**Caenorhabditis elegans hpo-18 (ATP synthase subunit epsilon, mitochondrial)**

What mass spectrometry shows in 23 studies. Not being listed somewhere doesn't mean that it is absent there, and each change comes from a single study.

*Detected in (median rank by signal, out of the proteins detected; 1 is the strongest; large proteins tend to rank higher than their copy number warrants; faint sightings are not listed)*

- adult worm — rank 200 of 2100 (1 study)
- whole body — rank 330 of 4900 (4 studies, 160 to 360)
- germline — rank 200 of 720 (1 study)
- whole animal — rank 570 of 5000 (3 studies, 300 to 900)
- intestine — rank 380 of 2100 (1 study)
- gonad — rank 460 of 2500 (1 study)
- L4 larva — rank 490 of 1700 (1 study)
- whole organism — rank 820 of 4100 (6 studies, 89 to 1200)
- larva — rank 840 of 3300 (1 study)
- whole worm — rank 590 of 1400 (1 study)
- dauer larva — rank 1300 of 3100 (1 study)
- young adult — rank 1800 of 5200 (2 studies, 760 to 2800)

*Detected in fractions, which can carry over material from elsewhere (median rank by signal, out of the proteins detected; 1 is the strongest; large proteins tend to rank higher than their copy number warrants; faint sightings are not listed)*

- whole animal, polysomes — rank 230 of 2900 (1 study)
- whole-animal lysate, insoluble fraction — rank 640 of 2700 (1 study)
- whole animal, insoluble fraction — rank 1100 of 3900 (1 study)

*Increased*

- L3 larvae (exiting dauer) vs dauer larvae [whole daf-2(e1370) mutant Caenorhabditis elegans larvae]: 2.2× (n=3)

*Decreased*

- adult day 10 vs adult day 1 [single whole adult Caenorhabditis elegans worms]: 2.2× (n=10)
- adult day 5 vs adult day 1 [single whole adult Caenorhabditis elegans worms]: 2× (n=11)
- day 6 vs day 0, wild type [insoluble protein aggregates from Caenorhabditis elegans]: 1.9× (n=3)
- added Sip1 vs no added chaperone [insoluble fraction of lysate from non-synchronized hsp-17 deletion Caenorhabditis elegans heated at 37 °C]: 2.3× (n=4)
- day 15 vs day 1 of adulthood, wild type [whole adult C. elegans worms]: 1.9× (n=4)
- adult day 12 vs adult day 2, both control RNAi [whole adult Caenorhabditis elegans worms fed E. coli HT115]: 1.7× (n=5)
- D76N β2-microglobulin expression vs control strain [whole day-5 adult Caenorhabditis elegans (smg-1 background strain PD8120) grown at 25°C]: 6.7× (n=3)

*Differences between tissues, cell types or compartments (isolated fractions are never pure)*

- gonad vs intestine, single-worm tissue [Caenorhabditis elegans]: 1.6× lower (n=6)
- gonad vs intestine, tissue pooled from five worms [Caenorhabditis elegans]: 2.3× lower (n=4)
- gonad vs intestine [Caenorhabditis elegans]: 2.6× lower (n=3)